Proximity partners of the p53 isoform Δ133p53β in human U2OS cells (TurboID labelling)

Δ133p53β starts at residue 133 of p53, so it lacks the transactivation domains and part of the DNA-binding domain. It also carries the alternative β C-terminus, which lacks the oligomerization domain. The isoform was expressed as a TurboID fusion for 24 h after tetracycline induction in U2OS cells. Biotinylated proteins were pulled down with streptavidin and compared with those labelled by TurboID alone.

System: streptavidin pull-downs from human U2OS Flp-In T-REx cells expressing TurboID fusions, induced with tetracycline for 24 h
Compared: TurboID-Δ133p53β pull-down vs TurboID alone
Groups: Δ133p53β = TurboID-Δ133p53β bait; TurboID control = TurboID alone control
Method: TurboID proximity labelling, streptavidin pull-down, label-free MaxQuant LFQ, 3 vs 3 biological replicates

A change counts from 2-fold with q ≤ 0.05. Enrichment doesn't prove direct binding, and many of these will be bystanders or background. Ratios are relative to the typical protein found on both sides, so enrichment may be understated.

Of 2283 proteins compared, 295 were enriched.

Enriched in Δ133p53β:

| Symbol | Factor |
| --- | --- |
| SAP130 | 9.5× |
| ZNF131 | 8× |
| IRF2BP2 | 6.5× |
| GTF3C4 | 6.5× |
| ZMYM2 | 6.3× |
| RNF40 | 5.8× |
| SUPT6H | 5.5× |
| RBM6 | 5.2× |
| ZC3H13 | 5× |
| ACTR8 | 4.6× |
| HEXIM1 | 4.5× |
| ASXL2 | 4.3× |
| DDX42 | 4.3× |
| SRCAP | 4.3× |
| HTATSF1 | 4× |
| TRIM28 | 3.9× |
| ZC3H11A | 3.9× |
| VIRMA | 3.9× |
| ZNF462 | 3.7× |
| SAGE1 | 3.7× |
| STAG1 | 3.7× |
| HSPA1A/HSPA1B | 3.7× |
| PPP1R10 | 3.6× |
| RPA1 | 3.5× |
| GPKOW | 3.5× |
| SUGP1 | 3.5× |
| ZNF217 | 3.5× |
| MRPL18 | 3.4× |
| RNF20 | 3.4× |
| TRMT6 | 3.4× |
| SUGT1 | 3.4× |
| CASP8AP2 | 3.3× |
| TRIM33 | 3.3× |
| DNTTIP1 | 3.2× |
| DHX8 | 3.2× |
| ZC3H4 | 3.2× |
| RBBP5 | 3.1× |
| SLC4A1AP | 3.1× |
| TRIM24 | 3.1× |
| GTF3C1 | 3.1× |
| RBM7 | 3.1× |
| HNRNPF | 3.1× |
| CACYBP | 3× |
| ZFC3H1 | 3× |
| ZCCHC8 | 3× |
| STRBP | 3× |
| NIPBL | 3× |
| RCOR3 | 3× |
| NELFA | 2.9× |
| ZBTB2 | 2.9× |
| FOXK2 | 2.9× |
| CWC27 | 2.9× |
| WDHD1 | 2.9× |
| EXOSC6 | 2.9× |
| CBX1 | 2.8× |
| CBLL1 | 2.8× |
| NELFE | 2.8× |
| RPA2 | 2.8× |
| BAG6 | 2.8× |
| RBM27 | 2.8× |
| RLF | 2.7× |
| CDCA5 | 2.7× |
| CCNK | 2.7× |
| CCAR1 | 2.7× |
| BRD4 | 2.6× |
| DIDO1 | 2.6× |
| NBN | 2.6× |
| IK | 2.6× |
| RNF169 | 2.6× |
| PINX1 | 2.6× |
| TOX4 | 2.6× |
| AFF4 | 2.6× |
| ZNF451 | 2.6× |
| FNBP4 | 2.6× |
| TPR | 2.5× |
| SFSWAP | 2.5× |
| ZC3H14 | 2.5× |
| ETV6 | 2.5× |
| FOXK1 | 2.5× |
| ESF1 | 2.5× |
| CABIN1 | 2.5× |
| MIDEAS | 2.5× |
| RPA3 | 2.5× |
| DHX16 | 2.5× |
| ZFR | 2.5× |
| MED1 | 2.5× |
| TASOR | 2.5× |
| DIS3 | 2.5× |
| FOSL2 | 2.5× |
| PPM1G | 2.5× |
| WBP11 | 2.4× |
| MED8 | 2.4× |
| SIN3A | 2.4× |
| SART3 | 2.4× |
| ZMAT2 | 2.4× |
| CBX8 | 2.4× |
| CBX3 | 2.4× |
| RNMT | 2.4× |
| AHDC1 | 2.4× |
| ZMYM4 | 2.4× |
| BOD1L1 | 2.4× |
| CLASRP | 2.4× |
| ILKAP | 2.4× |
| RSBN1L | 2.4× |
| PCNP | 2.4× |
| MNAT1 | 2.4× |
| FAM50A/FAM50B | 2.4× |
| AKAP17A | 2.3× |
| CSTF3 | 2.3× |
| NXF1 | 2.3× |
| KMT2B | 2.3× |
| BRD8 | 2.3× |
| EXOSC7 | 2.3× |
| MED26 | 2.3× |
| RBM10 | 2.3× |
| TADA3 | 2.3× |
| HDAC2 | 2.3× |
| INTS3 | 2.3× |
| MTA3 | 2.3× |
| ZZZ3 | 2.3× |
| TLK2 | 2.3× |
| ASH2L | 2.3× |
| C1QBP | 2.3× |
| WDR82 | 2.3× |
| CSTF1 | 2.3× |
| ZBTB10 | 2.3× |
| CHAF1A | 2.3× |
| NCL | 2.2× |
| TP53BP1 | 2.2× |
| MYBL2 | 2.2× |
| MRPL41 | 2.2× |
| BAP1 | 2.2× |
| SF3B2 | 2.2× |
| ZBTB21 | 2.2× |
| SF3A3 | 2.2× |
| NONO | 2.2× |
| RBM25 | 2.2× |
| RBM4 | 2.2× |
| POGZ | 2.2× |
| NCBP1 | 2.2× |
| MTREX | 2.2× |
| RREB1 | 2.2× |
| UCHL5 | 2.2× |
| WAPL | 2.2× |
| KDM5A | 2.2× |
| ATN1 | 2.2× |
| CCAR2 | 2.1× |
| ZNF644 | 2.1× |
| CCNT1 | 2.1× |
| MBD3 | 2.1× |
| SMARCA1 | 2.1× |
| GTF3C5 | 2.1× |
| PPRC1 | 2.1× |
| SETDB1 | 2.1× |
| KANSL1 | 2.1× |
| GON4L | 2.1× |
| GTF2I | 2.1× |
| NASP | 2.1× |
| GSE1 | 2.1× |
| TCP1 | 2.1× |
| MFAP1 | 2.1× |
| BBX | 2.1× |
| MED17 | 2.1× |
| MBD1 | 2.1× |
| ZNF106 | 2.1× |
| SLX4 | 2.1× |
| WIZ | 2.1× |
| THOC1 | 2.1× |
| DMAP1 | 2.1× |
| SCAF11 | 2.1× |
| GTF2F2 | 2× |
| ZNF384 | 2× |
| MRPL38 | 2× |
| ATXN1 | 2× |
| MED30 | 2× |
| YEATS4 | 2× |
| SRBD1 | 2× |
| INO80 | 2× |
| CHD8 | 2× |
| MRPL2 | 2× |
| ZMYM3 | 2× |
| WDR33 | 2× |
| MED12 | 2× |
| PHF3 | 2× |
| DOT1L | 2× |
| ERCC3 | 2× |
| SETX | 2× |

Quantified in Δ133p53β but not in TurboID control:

| Gene | Replicates detected |
| --- | --- |
| TP53 | 3/3 |
| RBM5 | 3/3 |
| NFIC | 3/3 |
| ZNF207 | 3/3 |
| ATF2 | 3/3 |
| VPS72 | 3/3 |
| MSL1 | 3/3 |
| AIP | 3/3 |
| DNAJB1 | 3/3 |
| L3MBTL3 | 3/3 |
| CIAPIN1 | 3/3 |
| CDC23 | 3/3 |
| NDUFS4 | 3/3 |
| UBN2 | 3/3 |
| SCAF4 | 3/3 |
| NIFK | 3/3 |
| CFDP1 | 3/3 |
| DSN1 | 3/3 |
| HMGB1/HMGB1P1 | 3/3 |
| PDCD5 | 3/3 |
| POLR3G | 3/3 |
| ARID4B | 3/3 |
| PRPF18 | 3/3 |
| POLR3F | 3/3 |
| PHF21A | 3/3 |
| ZFHX4 | 3/3 |
| ZNF574 | 3/3 |
| ZBTB9 | 3/3 |
| ZHX2 | 3/3 |
| ELAVL1 | 3/3 |
| ZFX/ZFY | 3/3 |
| TLE3 | 3/3 |
| PEX3 | 3/3 |
| PABPN1 | 3/3 |
| SRSF1 | 3/3 |
| ELF2 | 3/3 |
| ZNF200 | 3/3 |
| ATF3 | 3/3 |
| AFF1 | 3/3 |
| NSD3 | 3/3 |
| GNL3L | 3/3 |
| ASF1B | 3/3 |
| EME1 | 3/3 |
| SUDS3 | 3/3 |
| RFX5 | 3/3 |
| NFIB | 3/3 |
| SETD1B | 3/3 |
| SRRT | 3/3 |
| PHC3 | 3/3 |
| LENG8 | 3/3 |
| MSL3 | 3/3 |
| ZNF24 | 3/3 |
| ZNF460 | 3/3 |
| TERF2 | 3/3 |
| ATXN7 | 3/3 |
| ZMYND8 | 3/3 |
| RAVER2 | 3/3 |
| PIAS1 | 3/3 |
| PPIL4 | 3/3 |
| SUMO2/SUMO3/SUMO4 | 3/3 |
| KLF5 | 3/3 |
| ZNF687 | 3/3 |
| HCFC2 | 3/3 |
| SCML2 | 3/3 |
| RFX7 | 3/3 |
| TUT1 | 3/3 |
| MUS81 | 3/3 |
| RECQL5 | 3/3 |
| FAM98B | 3/3 |
| ZBED4 | 3/3 |
| KDM5C | 3/3 |
| MAD1L1 | 3/3 |
| RRP9 | 3/3 |
| SATB2 | 3/3 |
| ZNF267 | 3/3 |
| YJU2 | 3/3 |
| ZRANB2 | 3/3 |
| NCOA2 | 3/3 |
| KAT2A | 3/3 |
| CRTAP | 3/3 |
| ZBTB7A | 3/3 |
| RTF1 | 3/3 |
| ZNF280B | 3/3 |
| SUB1 | 3/3 |
| MIER1 | 3/3 |
| KAT14 | 3/3 |
| HNRNPUL2 | 3/3 |
| WDR89 | 3/3 |
| SNRNP35 | 3/3 |
| KIFC1 | 3/3 |
| PHC2 | 3/3 |
| EAF1 | 3/3 |
| CRTC2 | 3/3 |
| SP3 | 3/3 |
| POLR3D | 3/3 |
| PHC1 | 3/3 |
| PRDM10 | 3/3 |
| UNG | 3/3 |
| TRMT1 | 3/3 |
| MORC2 | 3/3 |
| RCC2 | 3/3 |
| DNMT1 | 3/3 |
| GTF2E2 | 3/3 |
| MAGED4 | 3/3 |
| FOXA2 | 3/3 |
| PPWD1 | 3/3 |
| DCLRE1B | 3/3 |
| ANKRD12 | 3/3 |

Many chromatin and transcription regulators are enriched, including zinc-finger proteins (ZNF131, ZMYM2, ZNF217, ZNF462), SAP130, RNF20/RNF40 and SRCAP complex members such as SRCAP, YEATS4 and VPS72. The chaperones HSPA1A/HSPA1B are also enriched, and DNAJB1 and AIP were detected only with the bait. As with any proximity labelling, these are neighbours of the bait rather than confirmed direct binders.